Title: NCU03882 Tctex-1 in Neurospora crassa [V5IN83]

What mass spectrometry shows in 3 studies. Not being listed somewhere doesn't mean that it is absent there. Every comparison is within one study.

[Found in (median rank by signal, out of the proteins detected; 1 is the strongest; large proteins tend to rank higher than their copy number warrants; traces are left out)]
• mycelium — rank 1200 of 3600 (1 study)
• cultured cells — rank 1100 of 3200 (2 studies, 1000 to 1200)
• conidia — rank 1200 of 3600 (1 study)